Coronin (coro) in Drosophila melanogaster

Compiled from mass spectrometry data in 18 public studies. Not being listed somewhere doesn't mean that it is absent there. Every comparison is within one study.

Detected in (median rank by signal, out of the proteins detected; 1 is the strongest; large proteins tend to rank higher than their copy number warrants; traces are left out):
  testis | no. 540 of 5700 (1 study)
  midgut | no. 380 of 1900 (2 studies, 340 to 410)
  flight muscle | no. 440 of 2200 (1 study)
  prepupa | no. 840 of 6900 (1 study)
  larva | no. 800 of 5100 (2 studies, 680 to 910)
  head | no. 980 of 5300 (3 studies, 670 to 1000)
  whole body | no. 830 of 3100 (3 studies, 780 to 1300)
  female reproductive tract | no. 670 of 1700 (1 study)
  embryo | no. 660 of 1600 (1 study)
  S2R+ cells | no. 1100 of 4200 (1 study)
  S2 cells | no. 800 of 1400 (1 study)
  S2 cells (Drosophila melanogaster with Cricket paralysis virus) | no. 800 of 1400 (1 study)

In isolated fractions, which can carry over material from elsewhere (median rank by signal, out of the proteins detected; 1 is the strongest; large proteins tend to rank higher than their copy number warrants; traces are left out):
  L2-4 cells, soluble nuclear extract | no. 620 of 3800 (1 study)
  L2-4 cells, chromatin | no. 650 of 3400 (1 study)
  Kc167 cells, nucleus | no. 780 of 3600 (1 study)

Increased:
  indirect flight muscles of adult Drosophila melanogaster | salm knockdown vs wild type | 3.6-fold (n=2)

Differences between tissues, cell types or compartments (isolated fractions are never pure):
  Drosophila melanogaster | jump muscle vs flight muscle | 3-fold higher (n=2)